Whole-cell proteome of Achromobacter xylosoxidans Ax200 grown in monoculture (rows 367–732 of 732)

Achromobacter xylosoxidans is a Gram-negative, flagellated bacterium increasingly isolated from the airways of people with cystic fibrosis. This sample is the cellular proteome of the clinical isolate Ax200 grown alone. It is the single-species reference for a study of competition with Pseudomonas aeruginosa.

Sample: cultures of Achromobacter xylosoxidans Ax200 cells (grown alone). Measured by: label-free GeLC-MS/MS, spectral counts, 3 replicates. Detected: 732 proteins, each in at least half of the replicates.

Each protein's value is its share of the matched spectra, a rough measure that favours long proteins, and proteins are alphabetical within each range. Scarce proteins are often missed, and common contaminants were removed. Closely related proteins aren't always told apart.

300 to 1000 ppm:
lipid A hydroxylase LpxO (WP_006384040.1); GntR family transcriptional regulator (WP_006384220.1); squalene synthase HpnC (WP_006384297.1); esterase (WP_006385000.1); prolyl aminopeptidase (WP_006385758.1); GatB/YqeY domain-containing protein (WP_006386619.1); phosphoglycolate phosphatase (WP_006386732.1); glycerol kinase GlpK (WP_006386932.1); gamma-glutamyltransferase (WP_006387462.1); ClpXP protease specificity-enhancing factor (WP_006388038.1); glutamine ABC transporter ATP-binding protein GlnQ (WP_006388207.1); isochorismatase family protein (WP_006388975.1); DNA repair protein RecN (WP_006389039.1); ABC-type transport auxiliary lipoprotein family protein (WP_006389739.1); 23S rRNA (guanosine(2251)-2'-O)-methyltransferase RlmB (WP_020924435.1); bifunctional (p)ppGpp synthetase/guanosine-3',5'-bis(diphosphate) 3'-pyrophosphohydrolase (WP_020924709.1); NADH-quinone oxidoreductase subunit J (WP_020924742.1); multidrug efflux RND transporter permease subunit AxyY (WP_020924755.1); choline BCCT transporter BetT (WP_020924761.1); polynucleotide adenylyltransferase PcnB (WP_020925062.1).
hypothetical protein (WP_020925151.1); thiamine phosphate synthase (WP_020925292.1); shikimate kinase (WP_020925832.1); HAD hydrolase-like protein (WP_020925997.1); 2-methylaconitate cis-trans isomerase PrpF (WP_020926233.1); thiol:disulfide interchange protein DsbG (WP_020926449.1); gas vesicle accessory protein GvpU (WP_020926506.1); alanyl-tRNA editing protein (WP_020926663.1); glutathione transferase (WP_020926702.1); flagellar hook-associated protein FlgK (WP_020927343.1); SPOR domain-containing protein (WP_020927369.1); 23S rRNA (adenine(2030)-N(6))-methyltransferase RlmJ (WP_020927481.1); C45 family peptidase (WP_020927506.1); ABC transporter substrate-binding protein (WP_020927827.1); GMC family oxidoreductase (WP_020928105.1); 4-hydroxythreonine-4-phosphate dehydrogenase PdxA (WP_020928850.1); adenosylmethionine--8-amino-7-oxononanoate transaminase (WP_020929014.1); permease-like cell division protein FtsX (WP_024067617.1); undecaprenyldiphospho-muramoylpentapeptide beta-N-acetylglucosaminyltransferase (WP_024067748.1); complex I NDUFA9 subunit family protein (WP_024067863.1).
Maf-like protein (WP_024068102.1); CoA-acylating methylmalonate-semialdehyde dehydrogenase (WP_024068116.1); ATP-binding protein (WP_024070098.1); siderophore-interacting protein (WP_024070543.1); Holliday junction branch migration protein RuvA (WP_026382639.1); cytochrome c (WP_026382871.1); GNAT family N-acetyltransferase (WP_026383191.1); DUF2863 family protein (WP_026383342.1); homoserine kinase (WP_026383443.1); protein-L-isoaspartate(D-aspartate) O-methyltransferase (WP_026383565.1); GntR family transcriptional regulator (WP_026383713.1); c-type cytochrome (WP_026384772.1); transporter associated domain-containing protein (WP_026385103.1); lipid A export permease/ATP-binding protein MsbA (WP_035181076.1); OmpA family protein (WP_035183793.1); peptide-methionine (R)-S-oxide reductase MsrB (WP_038503644.1); D-cysteine desulfhydrase family protein (WP_038503765.1); serine/threonine protein kinase (WP_038504633.1); phosphoenolpyruvate--protein phosphotransferase (WP_045953099.1); DUF1177 domain-containing protein (WP_047991187.1).
peroxide stress protein YaaA (WP_047992512.1); HAD family hydrolase (WP_047992596.1); ABC transporter substrate-binding protein (WP_049053500.1); aspartyl/asparaginyl beta-hydroxylase domain-containing protein (WP_049054270.1); LysR substrate-binding domain-containing protein (WP_049054372.1); CinA family protein (WP_053498171.1); TetR/AcrR family transcriptional regulator (WP_053498852.1); bifunctional diguanylate cyclase/phosphodiesterase (WP_053499116.1); lactonase family protein (WP_053521725.1); dihydroneopterin aldolase (WP_054439432.1); fumarylacetoacetate hydrolase family protein (WP_054439952.1); hydroxymethylglutaryl-CoA reductase, degradative (WP_054443318.1); Lrp/AsnC family transcriptional regulator (WP_054444974.1); CaiB/BaiF CoA-transferase family protein (WP_054446291.1); methionine synthase (WP_054471299.1); TonB-dependent siderophore receptor (WP_054471959.1); alpha-ketoglutarate dehydrogenase (WP_054471983.1); enoyl-ACP reductase FabV (WP_054472170.1); TAXI family TRAP transporter solute-binding subunit (WP_054472432.1); type III secretion system chaperone (WP_054472506.1).
quinone-dependent dihydroorotate dehydrogenase (WP_054480721.1); tripartite tricarboxylate transporter substrate binding protein BugE (WP_054482262.1); methyl-accepting chemotaxis protein (WP_054484552.1); acetate kinase (WP_054484982.1); pentapeptide MXKDX repeat protein (WP_054496972.1); acetyl-CoA C-acyltransferase (WP_054497684.1); MBL fold metallo-hydrolase (WP_054497944.1); CoA ester lyase (WP_054504931.1); DNA mismatch repair endonuclease MutL (WP_054504934.1); chorismate lyase (WP_054505632.1); lipid-A-disaccharide synthase (WP_054506006.1); Ldh family oxidoreductase (WP_054506471.1); NADP-dependent malic enzyme (WP_054517235.1); amidase (WP_054518173.1); MetQ/NlpA family ABC transporter substrate-binding protein (WP_058665579.1); class I SAM-dependent methyltransferase (WP_076468077.1); Coenzyme F420 hydrogenase/dehydrogenase, beta subunit C-terminal domain (WP_076468079.1); malonyl-CoA synthase (WP_076468543.1); deaminated glutathione amidase (WP_076472033.1); 3-deoxy-D-manno-octulosonic acid kinase (WP_104414123.1).
Holliday junction branch migration DNA helicase RuvB (WP_104414514.1); nitrate reductase subunit beta (WP_107315517.1); nitrate reductase subunit alpha (WP_107315518.1); SIR2 family protein (WP_107315556.1); type VI secretion system ATPase TssH (WP_107315589.1); DUF87 domain-containing protein (WP_107315623.1); CMD domain protein (WP_107315632.1); presqualene diphosphate synthase HpnD (WP_107315719.1); Dyp-type peroxidase (WP_107315746.1); tRNA (5-methylaminomethyl-2-thiouridine)(34)-methyltransferase MnmD (WP_107315859.1); 16S rRNA (adenine(1518)-N(6)/adenine(1519)-N(6))-dimethyltransferase RsmA (WP_107315871.1); NADH-quinone oxidoreductase subunit M (WP_107315948.1); propionate--CoA ligase (WP_107315960.1); 3-phosphoshikimate 1-carboxyvinyltransferase (WP_107315977.1); (d)CMP kinase (WP_107315978.1); SAM-dependent methyltransferase (WP_107316051.1); BREX protein BrxB domain-containing protein (WP_107316053.1); WP_107316061.1; META domain-containing protein (WP_107316106.1); glucose-6-phosphate isomerase (WP_107316112.1).
4-hydroxy-tetrahydrodipicolinate synthase (WP_107316160.1); GNAT family N-acetyltransferase (WP_107316171.1); nitronate monooxygenase family protein (WP_107316249.1); UbiH/UbiF family hydroxylase (WP_107316258.1); L-seryl-tRNA(Sec) selenium transferase (WP_107316263.1); hypothetical protein (WP_107316299.1); histidine triad nucleotide-binding protein (WP_107316305.1); Dam family site-specific DNA-(adenine-N6)-methyltransferase (WP_107316336.1); amidase family protein (WP_107316347.1); ABC transporter ATP-binding protein (WP_107316402.1); AAA family ATPase (WP_107316446.1); D-amino acid dehydrogenase (WP_107316482.1); dienelactone hydrolase family protein (WP_107316735.1); VOC family protein (WP_107316740.1); IclR family transcriptional regulator (WP_107316743.1); glycosyltransferase (WP_107316783.1); StlD/DarB family beta-ketosynthase (WP_107316785.1); YdiU family protein (WP_107316834.1); tRNA uridine-5-carboxymethylaminomethyl(34) synthesis enzyme MnmG (WP_107316848.1); NAD(P)/FAD-dependent oxidoreductase (WP_107316867.1).
amidohydrolase family protein (WP_107316869.1); ribonuclease PH (WP_173361360.1); NAD(+) diphosphatase (WP_219993795.1); Crp/Fnr family transcriptional regulator (WP_223308641.1); glycosyltransferase family 4 protein (WP_227740128.1); ProQ/FinO family protein (WP_233436917.1); IclR family transcriptional regulator (WP_233436963.1); methyl-accepting chemotaxis protein (WP_246892420.1); MetQ/NlpA family ABC transporter substrate-binding protein (WP_246892436.1); restriction endonuclease subunit S (WP_246892514.1); DEAD/DEAH box helicase (WP_246892517.1); DUF502 domain-containing protein (WP_246892674.1); UDP-N-acetylmuramate:L-alanyl-gamma-D-glutamyl-meso-diaminopimelate ligase (WP_246892687.1).

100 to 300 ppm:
glycosyltransferase family 4 protein (WP_006384035.1); TetR/AcrR family transcriptional regulator (WP_006384116.1); threonine ammonia-lyase, biosynthetic (WP_006384186.1); IclR family transcriptional regulator (WP_006385214.1); methyl-accepting chemotaxis protein (WP_006385236.1); flagellar hook capping FlgD N-terminal domain-containing protein (WP_006385247.1); Cys-tRNA(Pro) deacylase (WP_006385524.1); 4-hydroxy-3-polyprenylbenzoate decarboxylase (WP_006386630.1); pseudouridine synthase (WP_006387473.1); MOSC N-terminal beta barrel domain-containing protein (WP_006387831.1); tRNA dihydrouridine(20/20a) synthase DusA (WP_006387927.1); hypothetical protein (WP_006388386.1); TRAP transporter substrate-binding protein (WP_006388529.1); LPS export ABC transporter permease LptG (WP_006388589.1); DNA polymerase III subunit epsilon (WP_006388694.1).
inositol monophosphatase family protein (WP_006388807.1); 2-aminoethylphosphonate--pyruvate transaminase (WP_006388856.1); bifunctional 4-hydroxy-2-oxoglutarate aldolase/2-dehydro-3-deoxy-phosphogluconate aldolase (WP_006388942.1); type II toxin-antitoxin system VapB family antitoxin (WP_006388973.1); GntR family transcriptional regulator (WP_006389182.1); GNAT family N-acetyltransferase (WP_006389332.1); ABC transporter substrate-binding protein (WP_006389469.1); AAA family ATPase (WP_006389564.1); tRNA (cytidine(34)-2'-O)-methyltransferase (WP_006389938.1); hypothetical protein (WP_020924512.1); peptide-methionine (S)-S-oxide reductase MsrA (WP_020925148.1); ATP-binding protein (WP_020925195.1); type III secretion system translocon subunit SctB (WP_020925219.1); LysR substrate-binding domain-containing protein (WP_020925236.1); hypothetical protein (WP_020925440.1).
flagellar protein export ATPase FliI (WP_020927356.1); DNA polymerase III subunit delta' (WP_020927395.1); GntR family transcriptional regulator (WP_020928973.1); efflux RND transporter permease subunit (WP_020929027.1); efflux transporter outer membrane subunit (WP_024067635.1); ABC transporter ATP-binding protein (WP_024067676.1); electron transport complex subunit RsxB (WP_024068095.1); aspartate aminotransferase family protein (WP_024068122.1); hypothetical protein (WP_024068714.1); LysR family transcriptional regulator (WP_024069136.1); acetyl-CoA C-acetyltransferase (WP_024069823.1); tRNA-binding protein (WP_024069892.1); TetR/AcrR family transcriptional regulator (WP_024070355.1); thiol reductant ABC exporter subunit CydD (WP_024070661.1); DNA-3-methyladenine glycosylase I (WP_026382373.1).
metalloregulator ArsR/SmtB family transcription factor (WP_026382898.1); O-methyltransferase (WP_026382989.1); VOC family protein (WP_026383567.1); SCP2 sterol-binding domain-containing protein (WP_026383598.1); glutathione S-transferase (WP_026383795.1); NAD(P)-dependent oxidoreductase (WP_026384092.1); YbaK/prolyl-tRNA synthetase associated domain-containing protein (WP_026385088.1); hypothetical protein (WP_026385338.1); glycosyltransferase family 9 protein (WP_035181083.1); bifunctional DNA-formamidopyrimidine glycosylase/DNA-(apurinic or apyrimidinic site) lyase (WP_035182070.1); GNAT family N-acetyltransferase (WP_035183690.1); winged helix-turn-helix domain-containing protein (WP_035184254.1); YcxB family protein (WP_035200099.1); exodeoxyribonuclease VII large subunit (WP_038503967.1); malonyl-CoA decarboxylase family protein (WP_038504241.1).
hypothetical protein (WP_045953163.1); signal recognition particle-docking protein FtsY (WP_045953431.1); NadS family protein (WP_047991369.1); aspartate-alanine antiporter (WP_047992261.1); SCO family protein (WP_047992772.1); hypothetical protein (WP_047993391.1); hypothetical protein (WP_049052733.1); glycosyltransferase family 4 protein (WP_049052877.1); iron-containing redox enzyme family protein (WP_049053134.1); hypothetical protein (WP_049054087.1); type II toxin-antitoxin system VapC family toxin (WP_049054629.1); type I methionyl aminopeptidase (WP_053497256.1); tRNA (adenosine(37)-N6)-threonylcarbamoyltransferase complex dimerization subunit type 1 TsaB (WP_053498274.1); TetR/AcrR family transcriptional regulator (WP_053498703.1); 2,3,4,5-tetrahydropyridine-2,6-dicarboxylate N-succinyltransferase (WP_053499010.1).
LPS export ABC transporter permease LptF (WP_053499405.1); NADH:flavin oxidoreductase/NADH oxidase (WP_053499653.1); DUF1611 domain-containing protein (WP_053499809.1); phosphoenolpyruvate carboxylase (WP_053500344.1); sulfurtransferase (WP_054437924.1); radical SAM family heme chaperone HemW (WP_054438448.1); aldehyde dehydrogenase family protein (WP_054438915.1); SDR family oxidoreductase (WP_054439954.1); FMN-binding glutamate synthase family protein (WP_054440531.1); type I-E CRISPR-associated protein Cas7/Cse4/CasC (WP_054440965.1); pyridoxamine 5'-phosphate oxidase family protein (WP_054441012.1); NUDIX domain-containing protein (WP_054444722.1); heavy metal translocating P-type ATPase (WP_054444929.1); phospholipase D family protein (WP_054445716.1); phosphoenolpyruvate hydrolase family protein (WP_054471724.1).
LysR substrate-binding domain-containing protein (WP_054471744.1); ectoine/hydroxyectoine ABC transporter substrate-binding protein EhuB (WP_054471746.1); type I methionyl aminopeptidase (WP_054472216.1); lipocalin family protein (WP_054472706.1); hypothetical protein (WP_054483094.1); cob(I)yrinic acid a,c-diamide adenosyltransferase (WP_054485570.1); AAA family ATPase (WP_054497678.1); biliverdin-producing heme oxygenase (WP_054498068.1); nitroreductase (WP_054498194.1); nucleoside-diphosphate sugar epimerase/dehydratase (WP_054505700.1); FAD-dependent oxidoreductase (WP_054507927.1); L-threonylcarbamoyladenylate synthase (WP_054517277.1); TetR/AcrR family transcriptional regulator (WP_054518275.1); DNA primase (WP_058207277.1); dipeptide ABC transporter ATP-binding protein (WP_058207432.1).
DSD1 family PLP-dependent enzyme (WP_058207611.1); 3-hydroxyacyl-CoA dehydrogenase NAD-binding domain-containing protein (WP_060721619.1); bifunctional phosphopantothenoylcysteine decarboxylase/phosphopantothenate--cysteine ligase CoaBC (WP_070783379.1); lipopolysaccharide heptosyltransferase I (WP_076468107.1); THUMP domain-containing protein (WP_076468234.1); 4-hydroxythreonine-4-phosphate dehydrogenase PdxA (WP_081322317.1); aldo/keto reductase (WP_107315480.1); ABC transporter substrate-binding protein (WP_107315630.1); NAD(P)-binding oxidoreductase (WP_107315645.1); alpha/beta hydrolase (WP_107315659.1); ATP-binding cassette domain-containing protein (WP_107315697.1); peptidase M14 (WP_107315730.1); FAD-binding oxidoreductase (WP_107315800.1); VOC family protein (WP_107315856.1); LTA synthase family protein (WP_107315864.1).
MT-A70 family methyltransferase (WP_107315866.1); tRNA threonylcarbamoyladenosine dehydratase (WP_107315892.1); sugar kinase (WP_107315894.1); UbiH/UbiF/VisC/COQ6 family ubiquinone biosynthesis hydroxylase (WP_107315904.1); alpha/beta fold hydrolase (WP_107315905.1); hypothetical protein (WP_107315933.1); SDR family oxidoreductase (WP_107315936.1); oligopeptide transporter, OPT family (WP_107315967.1); diguanylate cyclase (WP_107315994.1); efflux RND transporter periplasmic adaptor subunit (WP_107316022.1); WP_107316056.1; galactonate dehydratase (WP_107316071.1); 2-dehydro-3-deoxy-6-phosphogalactonate aldolase (WP_107316072.1); class I SAM-dependent DNA methyltransferase (WP_107316119.1); LysR family transcriptional regulator (WP_107316190.1).
SURF1 family protein (WP_107316226.1); homoserine O-acetyltransferase (WP_107316240.1); anthranilate phosphoribosyltransferase (WP_107316259.1); NUDIX domain-containing protein (WP_107316298.1); DNA polymerase III subunit delta (WP_107316349.1); NAD-dependent epimerase/dehydratase family protein (WP_107316352.1); xylose ABC transporter ATP-binding protein (WP_107316353.1); aldo/keto reductase (WP_107316357.1); efflux transporter outer membrane subunit (WP_107316362.1); NosR/NirI family protein (WP_107316404.1); IlvD/Edd family dehydratase (WP_107316466.1); Zn-dependent hydrolase (WP_107316469.1); poly-beta-1,6-N-acetyl-D-glucosamine N-deacetylase PgaB (WP_107316477.1); helix-turn-helix domain-containing protein (WP_107316485.1); Zn-dependent hydrolase (WP_107316489.1).
phosphoenolpyruvate carboxykinase (GTP) (WP_107316492.1); transporter substrate-binding domain-containing protein (WP_107316645.1); flagellar biosynthesis protein FlhF (WP_107316657.1); ankyrin repeat domain-containing protein (WP_107316665.1); c-type cytochrome (WP_107316666.1); hypothetical protein (WP_107316686.1); D-alanine--poly(phosphoribitol) ligase (WP_107316691.1); TlpA disulfide reductase family protein (WP_107316692.1); symmetrical bis(5'-nucleosyl)-tetraphosphatase (WP_107316693.1); bifunctional salicylyl-CoA 5-hydroxylase/oxidoreductase (WP_107316706.1); aldo/keto reductase (WP_107316738.1); tRNA guanosine(34) transglycosylase Tgt (WP_107316741.1); tRNA preQ1(34) S-adenosylmethionine ribosyltransferase-isomerase QueA (WP_107316742.1); molybdopterin adenylyltransferase (WP_107316774.1); uracil-DNA glycosylase (WP_107316778.1).
CocE/NonD family hydrolase (WP_107316782.1); FAD-binding oxidoreductase (WP_107316809.1); tripartite tricarboxylate transporter substrate binding protein (WP_107316811.1); 16S rRNA (cytosine(967)-C(5))-methyltransferase RsmB (WP_107316812.1); YggS family pyridoxal phosphate-dependent enzyme (WP_107316814.1); tRNA (guanosine(37)-N1)-methyltransferase TrmD (WP_107316826.1); ABC transporter substrate-binding protein (WP_107316865.1); TetR/AcrR family transcriptional regulator (WP_107316871.1); hypothetical protein (WP_153065804.1); hypothetical protein (WP_153065806.1); hypothetical protein (WP_153065820.1); peptidoglycan DD-metalloendopeptidase family protein (WP_172561412.1); type II restriction endonuclease subunit M (WP_192888229.1); type III secretion system cytoplasmic ring protein SctQ (WP_192888257.1); diacylglycerol kinase family protein (WP_202864411.1).
excinuclease ABC subunit UvrB (WP_227739956.1); hypothetical protein (WP_232254223.1); BglII/BstYI family type II restriction endonuclease (WP_233436956.1); serine hydrolase (WP_233437017.1); cell envelope integrity protein TolA, partial (WP_241120252.1); LysR family transcriptional regulator (WP_241134784.1); Sec-independent protein translocase protein TatB (WP_246892440.1); hypothetical protein (WP_246892472.1); MotA/TolQ/ExbB proton channel family protein (WP_246892505.1); TetR/AcrR family transcriptional regulator (WP_246892538.1); SDR family oxidoreductase (WP_246892545.1); aromatic alcohol reductase (WP_246892547.1); molybdopterin-synthase adenylyltransferase MoeB (WP_246892557.1); retention module-containing protein, partial (WP_246892558.1); ABC transporter substrate binding protein (WP_246892571.1).
aspartate aminotransferase family protein (WP_246892585.1); malate dehydrogenase (quinone) (WP_246892591.1); LD-carboxypeptidase (WP_246892596.1); DUF748 domain-containing protein (WP_246892671.1); VCBS domain-containing protein, partial (WP_246892706.1); VCBS domain-containing protein, partial (WP_246892709.1); metallophosphoesterase (WP_325048563.1).

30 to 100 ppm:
glycosyltransferase family 4 protein (WP_020924398.1); PhzF family phenazine biosynthesis protein (WP_024068162.1); ABC transporter permease (WP_024070454.1); LysR family transcriptional regulator (WP_026382680.1); hypothetical protein (WP_026384091.1); RNA pseudouridine synthase (WP_054444845.1); HutD family protein (WP_054446003.1); DNA repair protein RadA (WP_107315716.1); NADH-quinone oxidoreductase subunit NuoN (WP_107315949.1); 7-cyano-7-deazaguanine synthase QueC (WP_107316030.1).
ABATE domain-containing protein (WP_107316463.1).